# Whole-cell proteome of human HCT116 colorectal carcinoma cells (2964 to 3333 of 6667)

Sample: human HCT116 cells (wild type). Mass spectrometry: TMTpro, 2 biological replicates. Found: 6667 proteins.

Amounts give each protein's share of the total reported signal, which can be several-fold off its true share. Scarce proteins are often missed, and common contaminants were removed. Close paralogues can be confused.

| gene | protein | amount (ppm) |
| --- | --- | --- |
| DBNL | Drebrin-like protein | 74 |
| PLEKHF2 | Pleckstrin homology domain-containing family F member 2 | 74 |
| PAN2 | PAN2-PAN3 deadenylation complex catalytic subunit PAN2 | 74 |
| NECAP1 | Adaptin ear-binding coat-associated protein 1 | 74 |
| EHMT1 | Histone-lysine N-methyltransferase EHMT1 | 74 |
| THNSL1 | Threonine synthase-like 1 | 74 |
| PIP4K2C | Phosphatidylinositol 5-phosphate 4-kinase type-2 gamma | 74 |
| QTRT1 | Queuine tRNA-ribosyltransferase catalytic subunit 1 | 74 |
| C5orf22 | UPF0489 protein C5orf22 | 74 |
| CSPG4 | Chondroitin sulfate proteoglycan 4 | 74 |
| RELCH | RAB11-binding protein RELCH | 74 |
| CPSF4 | Cleavage and polyadenylation specificity factor subunit 4 | 74 |
| GTPBP1 | GTP-binding protein 1 | 74 |
| GCA | Grancalcin | 74 |
| RABEPK | Rab9 effector protein with kelch motifs | 74 |
| FHIP2A | FHF complex subunit HOOK interacting protein 2A | 74 |
| YTHDF2 | YTH domain-containing family protein 2 | 74 |
| DAXX | Death domain-associated protein 6 | 74 |
| SLC25A4 | ADP/ATP translocase 1 | 73 |
| ALG2 | Alpha-1,3/1,6-mannosyltransferase ALG2 | 73 |
| POFUT1 | GDP-fucose protein O-fucosyltransferase 1 | 73 |
| NHERF2 | Na(+)/H(+) exchange regulatory cofactor NHE-RF2 | 73 |
| INPPL1 | Phosphatidylinositol 3,4,5-trisphosphate 5-phosphatase 2 | 73 |
| F11R | Junctional adhesion molecule A | 73 |
| PPP4R3B | Serine/threonine-protein phosphatase 4 regulatory subunit 3B | 73 |
| PURA | Transcriptional activator protein Pur-alpha | 73 |
| MED16 | Mediator of RNA polymerase II transcription subunit 16 | 73 |
| NBN | Nibrin | 73 |
| CCDC134 | Coiled-coil domain-containing protein 134 | 73 |
| AKT1 | RAC-alpha serine/threonine-protein kinase | 73 |
| UBA5 | Ubiquitin-like modifier-activating enzyme 5 | 73 |
| IFT122 | Intraflagellar transport protein 122 homolog | 73 |
| BCAP29 | B-cell receptor-associated protein 29 | 73 |
| GLE1 | mRNA export factor GLE1 | 73 |
| SAR1A | Small COPII coat GTPase SAR1A | 73 |
| DENND10 | DENN domain-containing protein 10 | 73 |
| HDAC2 | Histone deacetylase 2 | 73 |
| AKAP8 | A-kinase anchor protein 8 | 73 |
| DHTKD1 | 2-oxoadipate dehydrogenase complex component E1 | 73 |
| DPH6 | Diphthine--ammonia ligase | 73 |
| SUGP1 | SURP and G-patch domain-containing protein 1 | 73 |
| RIC8A | Chaperone Ric-8A | 72 |
| AIDA | Axin interactor, dorsalization-associated protein | 72 |
| NCAPG2 | Condensin-2 complex subunit G2 | 72 |
| NUDT3 | Diphosphoinositol polyphosphate phosphohydrolase 1 | 72 |
| MFN1 | Mitofusin-1 | 72 |
| ATPAF1 | ATP synthase mitochondrial F1 complex assembly factor 1 | 72 |
| FBXO11 | F-box only protein 11 | 72 |
| IKBKG | NF-kappa-B essential modulator | 72 |
| PRCC | Proline-rich protein PRCC | 72 |
| POFUT2 | GDP-fucose protein O-fucosyltransferase 2 | 72 |
| CTSC | Dipeptidyl peptidase 1 | 72 |
| PLEKHA5 | Pleckstrin homology domain-containing family A member 5 | 72 |
| POLR2H | DNA-directed RNA polymerases I, II, and III subunit RPABC3 | 72 |
| DTD1 | D-aminoacyl-tRNA deacylase 1 | 72 |
| AK1 | Adenylate kinase isoenzyme 1 | 72 |
| CTBP1 | C-terminal-binding protein 1 | 72 |
| ERP44 | Endoplasmic reticulum resident protein 44 | 72 |
| C8orf82 | UPF0598 protein C8orf82 | 71 |
| POLR3D | DNA-directed RNA polymerase III subunit RPC4 | 71 |
| CASP7 | Caspase-7 | 71 |
| STXBP3 | Syntaxin-binding protein 3 | 71 |
| B2M | Beta-2-microglobulin | 71 |
| TBC1D9B | TBC1 domain family member 9B | 71 |
| POLR2G | DNA-directed RNA polymerase II subunit RPB7 | 71 |
| TRIM4 | E3 ubiquitin-protein ligase TRIM4 | 71 |
| SLC44A1 | Choline transporter-like protein 1 | 71 |
| AP4E1 | AP-4 complex subunit epsilon-1 | 71 |
| CLPTM1L | Lipid scramblase CLPTM1L | 71 |
| STAG1 | Cohesin subunit SA-1 | 71 |
| RABGAP1 | Rab GTPase-activating protein 1 | 71 |
| RRP36 | Ribosomal RNA processing protein 36 homolog | 71 |
| C11orf98 | Uncharacterized protein C11orf98 | 71 |
| PFDN4 | Prefoldin subunit 4 | 71 |
| CTU2 | Cytoplasmic tRNA 2-thiolation protein 2 | 71 |
| AP1G2 | AP-1 complex subunit gamma-like 2 | 71 |
| DDX28 | Probable ATP-dependent RNA helicase DDX28 | 71 |
| NDUFAF7 | Protein arginine methyltransferase NDUFAF7, mitochondrial | 71 |
| COG1 | Conserved oligomeric Golgi complex subunit 1 | 71 |
| NAA16 | N-alpha-acetyltransferase 16, NatA auxiliary subunit | 71 |
| LUZP1 | Leucine zipper protein 1 | 71 |
| FNBP1 | Formin-binding protein 1 | 71 |
| VPS41 | Vacuolar protein sorting-associated protein 41 homolog | 71 |
| VSNL1 | Visinin-like protein 1 | 71 |
| KRAS | GTPase KRas | 71 |
| NDUFAF2 | NADH dehydrogenase [ubiquinone] 1 alpha subcomplex assembly factor 2 | 71 |
| CAMK2G | Calcium/calmodulin-dependent protein kinase type II subunit gamma | 70 |
| MYH13 | Myosin-13 | 70 |
| ARIH2 | E3 ubiquitin-protein ligase ARIH2 | 70 |
| FAHD2A | Oxaloacetate tautomerase FAHD2A, mitochondrial | 70 |
| GID8 | Glucose-induced degradation protein 8 homolog | 70 |
| BAZ1A | Bromodomain adjacent to zinc finger domain protein 1A | 70 |
| HMGN4 | High mobility group nucleosome-binding domain-containing protein 4 | 70 |
| FHL2 | Four and a half LIM domains protein 2 | 70 |
| CCNH | Cyclin-H | 70 |
| MEPCE | 7SK snRNA methylphosphate capping enzyme | 70 |
| KANK2 | KN motif and ankyrin repeat domain-containing protein 2 | 70 |
| CKAP2 | Cytoskeleton-associated protein 2 | 70 |
| APOO | MICOS complex subunit MIC26 | 70 |
| DMAP1 | DNA methyltransferase 1-associated protein 1 | 70 |
| CTH | Cystathionine gamma-lyase | 70 |
| ZGPAT | Zinc finger CCCH-type with G patch domain-containing protein | 70 |
| CAPN7 | Calpain-7 | 70 |
| SMYD3 | Histone-lysine N-methyltransferase SMYD3 | 69 |
| LSM14A | Protein LSM14 homolog A | 69 |
| GSTT2B | Glutathione S-transferase theta-2B | 69 |
| STK38 | Serine/threonine-protein kinase 38 | 69 |
| DNAJA3 | DnaJ homolog subfamily A member 3, mitochondrial | 69 |
| TAF10 | Transcription initiation factor TFIID subunit 10 | 69 |
| L3MBTL3 | Lethal(3)malignant brain tumor-like protein 3 | 69 |
| DUS2 | tRNA-dihydrouridine(20) synthase [NAD(P)+]-like | 69 |
| XPNPEP3 | Xaa-Pro aminopeptidase 3 | 69 |
| TRAF2 | TNF receptor-associated factor 2 | 69 |
| CCDC93 | Coiled-coil domain-containing protein 93 | 69 |
| PKN1 | Serine/threonine-protein kinase N1 | 69 |
| XPO6 | Exportin-6 | 69 |
| MVB12A | Multivesicular body subunit 12A | 69 |
| LAMTOR5 | Ragulator complex protein LAMTOR5 | 69 |
| TBC1D2 | TBC1 domain family member 2A | 69 |
| GFPT2 | Glutamine--fructose-6-phosphate aminotransferase [isomerizing] 2 | 69 |
| SHPK | Sedoheptulokinase | 69 |
| DYNLL2 | Dynein light chain 2, cytoplasmic | 69 |
| FN3KRP | Ketosamine-3-kinase | 68 |
| ARL6IP5 | PRA1 family protein 3 | 68 |
| ASCC1 | Activating signal cointegrator 1 complex subunit 1 | 68 |
| FKBP3 | Peptidyl-prolyl cis-trans isomerase FKBP3 | 68 |
| PPCS | Phosphopantothenate--cysteine ligase | 68 |
| GFOD2 | Glucose-fructose oxidoreductase domain-containing protein 2 | 68 |
| APOBEC3C | DNA dC->dU-editing enzyme APOBEC-3C | 68 |
| AKAP17A | A-kinase anchor protein 17A | 68 |
| HOOK2 | Protein Hook homolog 2 | 68 |
| POLDIP2 | Polymerase delta-interacting protein 2 | 68 |
| PEA15 | Astrocytic phosphoprotein PEA-15 | 68 |
| ZBTB7A | Zinc finger and BTB domain-containing protein 7A | 68 |
| NFU1 | NFU1 iron-sulfur cluster scaffold homolog, mitochondrial | 68 |
| PPP1CB | Serine/threonine-protein phosphatase PP1-beta catalytic subunit | 68 |
| ELMO2 | Engulfment and cell motility protein 2 | 68 |
| OGDHL | 2-oxoglutarate dehydrogenase-like, mitochondrial | 68 |
| CLPTM1 | Putative lipid scramblase CLPTM1 | 68 |
| RPP38 | Ribonuclease P protein subunit p38 | 68 |
| TAF6 | Transcription initiation factor TFIID subunit 6 | 68 |
| SHC1 | SHC-transforming protein 1 | 68 |
| MED10 | Mediator of RNA polymerase II transcription subunit 10 | 68 |
| TACC2 | Transforming acidic coiled-coil-containing protein 2 | 67 |
| SORL1 | Sortilin-related receptor | 67 |
| LAMB1 | Laminin subunit beta-1 | 67 |
| ENSEMBL:ENSBTAP00000032840 | (Bos taurus) similar to apolipoprotein B, partial | 67 |
| BLTP3A | Bridge-like lipid transfer protein family member 3A | 67 |
| RAB1B | Ras-related protein Rab-1B | 67 |
| PRKCE | Protein kinase C epsilon type | 67 |
| EIF2B2 | Translation initiation factor eIF2B subunit beta | 67 |
| PATJ | InaD-like protein | 67 |
| KIAA2013 | Uncharacterized protein KIAA2013 | 67 |
| YBX3 | Y-box-binding protein 3 | 67 |
| HADH | Hydroxyacyl-coenzyme A dehydrogenase, mitochondrial | 67 |
| PALS1 | Protein PALS1 | 67 |
| USP13 | Ubiquitin carboxyl-terminal hydrolase 13 | 67 |
| RRN3 | RNA polymerase I-specific transcription initiation factor RRN3 | 67 |
| KIFC1 | Kinesin-like protein KIFC1 | 67 |
| H2AC21 | Histone H2A type 2-B | 67 |
| KIF20B | Kinesin-like protein KIF20B | 67 |
| TRAPPC4 | Trafficking protein particle complex subunit 4 | 67 |
| ARID4B | AT-rich interactive domain-containing protein 4B | 67 |
| C1D | Nuclear nucleic acid-binding protein C1D | 67 |
| NUTF2 | Nuclear transport factor 2 | 67 |
| SNIP1 | Smad nuclear-interacting protein 1 | 67 |
| GOSR1 | Golgi SNAP receptor complex member 1 | 67 |
| GSTCD | Glutathione S-transferase C-terminal domain-containing protein | 66 |
| SCAF4 | SR-related and CTD-associated factor 4 | 66 |
| PPIP5K2 | Inositol hexakisphosphate and diphosphoinositol-pentakisphosphate kinase 2 | 66 |
| TM9SF4 | Transmembrane 9 superfamily member 4 | 66 |
| HPS3 | BLOC-2 complex member HPS3 | 66 |
| SRFBP1 | Serum response factor-binding protein 1 | 66 |
| URI1 | Unconventional prefoldin RPB5 interactor 1 | 66 |
| PKMYT1 | Membrane-associated tyrosine- and threonine-specific cdc2-inhibitory kinase | 66 |
| RDH11 | Retinol dehydrogenase 11 | 66 |
| UBE2T | Ubiquitin-conjugating enzyme E2 T | 66 |
| NUDT12 | NAD-capped RNA hydrolase NUDT12 | 66 |
| DIABLO | Diablo IAP-binding mitochondrial protein | 66 |
| YIPF3 | Protein YIPF3 | 66 |
| TAOK3 | Serine/threonine-protein kinase TAO3 | 66 |
| NDUFA7 | NADH dehydrogenase [ubiquinone] 1 alpha subcomplex subunit 7 | 66 |
| MRPL30 | Large ribosomal subunit protein uL30m | 66 |
| MKLN1 | Muskelin | 66 |
| SNRPD1 | Small nuclear ribonucleoprotein Sm D1 | 66 |
| DNAJA4 | DnaJ homolog subfamily A member 4 | 66 |
| WASHC4 | WASH complex subunit 4 | 66 |
| POLE2 | DNA polymerase epsilon subunit 2 | 66 |
| SAMD4B | Protein Smaug homolog 2 | 66 |
| UBE2V2 | Ubiquitin-conjugating enzyme E2 variant 2 | 66 |
| ARHGEF10L | Rho guanine nucleotide exchange factor 10-like protein | 66 |
| YTHDF1 | YTH domain-containing family protein 1 | 66 |
| SRSF6 | Serine/arginine-rich splicing factor 6 | 66 |
| SRGAP2 | SLIT-ROBO Rho GTPase-activating protein 2 | 66 |
| RPUSD3 | Mitochondrial mRNA pseudouridine synthase RPUSD3 | 66 |
| SF3B5 | Splicing factor 3B subunit 5 | 66 |
| ENAH | Protein enabled homolog | 66 |
| COX7A2L | Cytochrome c oxidase subunit 7A2-like, mitochondrial | 66 |
| TRIM47 | E3 ubiquitin-protein ligase TRIM47 | 66 |
| TMA7 | Translation machinery-associated protein 7 | 65 |
| UBR3 | E3 ubiquitin-protein ligase UBR3 | 65 |
| NCOR1 | Nuclear receptor corepressor 1 | 65 |
| PEPD | Xaa-Pro dipeptidase | 65 |
| ARL8B | ADP-ribosylation factor-like protein 8B | 65 |
| PISD | Phosphatidylserine decarboxylase proenzyme, mitochondrial | 65 |
| KNL1 | Outer kinetochore KNL1 complex subunit KNL1 | 65 |
| NECAP2 | Adaptin ear-binding coat-associated protein 2 | 65 |
| UQCC2 | Ubiquinol-cytochrome c reductase complex assembly factor 2 | 65 |
| PIN1 | Peptidyl-prolyl cis-trans isomerase NIMA-interacting 1 | 65 |
| NSUN4 | 5-cytosine rRNA methyltransferase NSUN4 | 65 |
| POU2F1 | POU domain, class 2, transcription factor 1 | 65 |
| PRKAR2B | cAMP-dependent protein kinase type II-beta regulatory subunit | 65 |
| TRMT6 | tRNA (adenine(58)-N(1))-methyltransferase non-catalytic subunit TRM6 | 65 |
| ZC3H18 | Zinc finger CCCH domain-containing protein 18 | 65 |
| NFYC | Nuclear transcription factor Y subunit gamma | 65 |
| BUD31 | Protein BUD31 homolog | 65 |
| KIF22 | Kinesin-like protein KIF22 | 65 |
| GGA2 | ADP-ribosylation factor-binding protein GGA2 | 65 |
| TMEM109 | Voltage-gated monoatomic cation channel TMEM109 | 65 |
| VRK2 | Serine/threonine-protein kinase VRK2 | 65 |
| SYNJ2BP | Synaptojanin-2-binding protein | 65 |
| TCAF1 | TRPM8 channel-associated factor 1 | 65 |
| BAZ2A | Bromodomain adjacent to zinc finger domain protein 2A | 65 |
| MED15 | Mediator of RNA polymerase II transcription subunit 15 | 65 |
| CHD7 | Chromodomain-helicase-DNA-binding protein 7 | 65 |
| CHD1 | Chromodomain-helicase-DNA-binding protein 1 | 65 |
| ANAPC2 | Anaphase-promoting complex subunit 2 | 65 |
| TOM1L2 | TOM1-like protein 2 | 65 |
| GINS4 | DNA replication complex GINS protein SLD5 | 65 |
| GPATCH8 | G patch domain-containing protein 8 | 65 |
| DRAP1 | Dr1-associated corepressor | 65 |
| CHMP5 | Charged multivesicular body protein 5 | 64 |
| HOMER1 | Homer protein homolog 1 | 64 |
| NDUFS4 | NADH dehydrogenase [ubiquinone] iron-sulfur protein 4, mitochondrial | 64 |
| HAUS5 | HAUS augmin-like complex subunit 5 | 64 |
| SPRYD7 | SPRY domain-containing protein 7 | 64 |
| CRYL1 | Lambda-crystallin homolog | 64 |
| PCYT2 | Ethanolamine-phosphate cytidylyltransferase | 64 |
| PCCA | Propionyl-CoA carboxylase alpha chain, mitochondrial | 64 |
| DDX50 | ATP-dependent RNA helicase DDX50 | 64 |
| LAMC1 | Laminin subunit gamma-1 | 64 |
| UBL7 | Ubiquitin-like protein 7 | 64 |
| MTUS1 | Microtubule-associated tumor suppressor 1 | 64 |
| RALGAPB | Ral GTPase-activating protein subunit beta | 64 |
| FAM111A | Serine protease FAM111A | 64 |
| SPRY4 | Protein sprouty homolog 4 | 64 |
| DPYSL5 | Dihydropyrimidinase-related protein 5 | 64 |
| RNPS1 | RNA-binding protein with serine-rich domain 1 | 64 |
| RNF2 | E3 ubiquitin-protein ligase RING2 | 64 |
| GLB1 | Beta-galactosidase | 64 |
| FERMT1 | Fermitin family homolog 1 | 64 |
| ATL2 | Atlastin-2 | 64 |
| WDR55 | WD repeat-containing protein 55 | 64 |
| LAMTOR1 | Ragulator complex protein LAMTOR1 | 64 |
| HMCES | Abasic site processing protein HMCES | 64 |
| RABGAP1L | Rab GTPase-activating protein 1-like | 64 |
| OCLN | Occludin | 64 |
| ARMCX3 | Armadillo repeat-containing X-linked protein 3 | 64 |
| CHP1 | Calcineurin B homologous protein 1 | 64 |
| SMAD4 | Mothers against decapentaplegic homolog 4 | 64 |
| KIN | DNA/RNA-binding protein KIN17 | 64 |
| METTL15 | 12S rRNA N(4)-cytidine methyltransferase METTL15 | 64 |
| SPECC1L | Cytospin-A | 64 |
| PPP2CA | Serine/threonine-protein phosphatase 2A catalytic subunit alpha isoform | 64 |
| STX7 | Syntaxin-7 | 64 |
| IRGQ | Immunity-related GTPase family Q protein | 63 |
| PPP2R5A | Serine/threonine-protein phosphatase 2A 56 kDa regulatory subunit alpha isoform | 63 |
| CDKN2AIP | CDKN2A-interacting protein | 63 |
| SLC25A19 | Mitochondrial thiamine pyrophosphate carrier | 63 |
| SMARCAL1 | SWI/SNF-related matrix-associated actin-dependent regulator of chromatin subfamily A-like protein 1 | 63 |
| MAGT1 | Dolichyl-diphosphooligosaccharide--protein glycosyltransferase subunit MAGT1 | 63 |
| EIF2B4 | Translation initiation factor eIF2B subunit delta | 63 |
| UFSP2 | Ufm1-specific protease 2 | 63 |
| PLD3 | 5'-3' exonuclease PLD3 | 63 |
| SRP19 | Signal recognition particle 19 kDa protein | 63 |
| ZNF451 | E3 SUMO-protein ligase ZNF451 | 63 |
| DNPH1 | 5-hydroxymethyl-dUMP N-hydrolase | 63 |
| HIF1AN | Hypoxia-inducible factor 1-alpha inhibitor | 63 |
| NDUFS8 | NADH dehydrogenase [ubiquinone] iron-sulfur protein 8, mitochondrial | 63 |
| UBXN6 | UBX domain-containing protein 6 | 63 |
| TDRD7 | Tudor domain-containing protein 7 | 63 |
| NSD3 | Histone-lysine N-methyltransferase NSD3 | 63 |
| ARPC5 | Actin-related protein 2/3 complex subunit 5 | 63 |
| EXD2 | Exonuclease 3'-5' domain-containing protein 2 | 63 |
| ZCCHC3 | Zinc finger CCHC domain-containing protein 3 | 63 |
| CPNE7 | Copine-7 | 63 |
| TEAD1 | Transcriptional enhancer factor TEF-1 | 63 |
| PEX19 | Peroxisomal biogenesis factor 19 | 63 |
| SHCBP1 | SHC SH2 domain-binding protein 1 | 63 |
| SRBD1 | S1 RNA-binding domain-containing protein 1 | 63 |
| FASTKD5 | FAST kinase domain-containing protein 5, mitochondrial | 63 |
| ALG5 | Dolichyl-phosphate beta-glucosyltransferase | 63 |
| DOCK6 | Dedicator of cytokinesis protein 6 | 63 |
| GNE | Bifunctional UDP-N-acetylglucosamine 2-epimerase/N-acetylmannosamine kinase | 63 |
| MRPS12 | Small ribosomal subunit protein uS12m | 63 |
| SEPTIN11 | Septin-11 | 63 |
| PPP1R8 | Nuclear inhibitor of protein phosphatase 1 | 63 |
| FAM83G | Protein FAM83G | 63 |
| NT5DC2 | 5'-nucleotidase domain-containing protein 2 | 63 |
| RPS28 | Small ribosomal subunit protein eS28 | 63 |
| MTMR6 | Phosphatidylinositol-3,5-bisphosphate 3-phosphatase MTMR6 | 63 |
| CDC123 | Translation initiation factor eIF2 assembly protein | 63 |
| RPS6KB1 | Ribosomal protein S6 kinase beta-1 | 63 |
| UBQLN2 | Ubiquilin-2 | 63 |
| BMI1 | Polycomb complex protein BMI-1 | 62 |
| NDUFB11 | NADH dehydrogenase [ubiquinone] 1 beta subcomplex subunit 11, mitochondrial | 62 |
| TBC1D10A | TBC1 domain family member 10A | 62 |
| GBA1 | Lysosomal acid glucosylceramidase | 62 |
| YARS2 | Tyrosine--tRNA ligase, mitochondrial | 62 |
| WDR73 | Integrator complex assembly factor WDR73 | 62 |
| GDPD1 | Lysophospholipase D GDPD1 | 62 |
| EXOSC1 | Exosome complex component CSL4 | 62 |
| DBR1 | Lariat debranching enzyme | 62 |
| MFSD10 | Major facilitator superfamily domain-containing protein 10 | 62 |
| CYFIP2 | Cytoplasmic FMR1-interacting protein 2 | 62 |
| KHDRBS3 | KH domain-containing, RNA-binding, signal transduction-associated protein 3 | 62 |
| PTPRQ | Phosphatidylinositol phosphatase PTPRQ | 62 |
| PPP6R2 | Serine/threonine-protein phosphatase 6 regulatory subunit 2 | 62 |
| GCDH | Glutaryl-CoA dehydrogenase, mitochondrial | 62 |
| SRXN1 | Sulfiredoxin-1 | 62 |
| FOCAD | Focadhesin | 62 |
| ADAT2 | tRNA-specific adenosine deaminase 2 | 62 |
| RELA | Transcription factor p65 | 62 |
| AKAP1 | A-kinase anchor protein 1, mitochondrial | 62 |
| RIGI | Antiviral innate immune response receptor RIG-I | 62 |
| COMMD3 | COMM domain-containing protein 3 | 62 |
| SULT1A1 | Sulfotransferase 1A1 | 62 |
| NACC1 | Nucleus accumbens-associated protein 1 | 62 |
| DPY19L1 | Protein C-mannosyl-transferase DPY19L1 | 62 |
| ARK2N | Protein ARK2N | 62 |
| TONSL | Tonsoku-like protein | 62 |
| NIF3L1 | NIF3-like protein 1 | 62 |
| APPL1 | DCC-interacting protein 13-alpha | 62 |
| EGLN1 | Egl nine homolog 1 | 62 |
| WDFY1 | WD repeat and FYVE domain-containing protein 1 | 62 |
| CCDC12 | Coiled-coil domain-containing protein 12 | 62 |
| TRIP6 | Thyroid receptor-interacting protein 6 | 62 |
| DMXL2 | DmX-like protein 2 | 62 |
| ACBD5 | Acyl-CoA-binding domain-containing protein 5 | 62 |
| DBI | Acyl-CoA-binding protein | 61 |
| ANKS1A | Ankyrin repeat and SAM domain-containing protein 1A | 61 |
| PDXP | Chronophin | 61 |
| SLC20A1 | Sodium-dependent phosphate transporter 1 | 61 |
| SMG5 | Nonsense-mediated mRNA decay factor SMG5 | 61 |
| GPAA1 | GPI-anchor transamidase component GPAA1 | 61 |
| PDCL3 | Phosducin-like protein 3 | 61 |
| UPP1 | Uridine phosphorylase 1 | 61 |
| RFX1 | MHC class II regulatory factor RFX1 | 61 |
| LSM6 | U6 snRNA-associated Sm-like protein LSm6 | 61 |
| UBE2G1 | Ubiquitin-conjugating enzyme E2 G1 | 61 |
| WASH2P | WAS protein family homolog 2 | 61 |
| BCL10 | B-cell lymphoma/leukemia 10 | 61 |
| POLB | DNA polymerase beta | 61 |
| MICU1 | Calcium uptake protein 1, mitochondrial | 61 |
| NIP7 | 60S ribosome subunit biogenesis protein NIP7 homolog | 61 |
| WBP4 | WW domain-binding protein 4 | 61 |
| CTDP1 | RNA polymerase II subunit A C-terminal domain phosphatase | 61 |
| CDK6 | Cyclin-dependent kinase 6 | 61 |
| FBXO22 | F-box only protein 22 | 61 |
| ABHD11 | sn-1-specific diacylglycerol lipase ABHD11 | 61 |
| COX14 | Cytochrome c oxidase assembly protein COX14 | 61 |
| KIAA1217 | Sickle tail protein homolog | 61 |
| NAB2 | NGFI-A-binding protein 2 | 61 |
| MNAT1 | CDK-activating kinase assembly factor MAT1 | 61 |
| FBXO7 | F-box only protein 7 | 61 |
| LAMB2 | Laminin subunit beta-2 | 61 |
| TFB2M | Dimethyladenosine transferase 2, mitochondrial | 61 |
| ZFC3H1 | Zinc finger C3H1 domain-containing protein | 60 |
| MIEN1 | Migration and invasion enhancer 1 | 60 |
| SSH3 | Protein phosphatase Slingshot homolog 3 | 60 |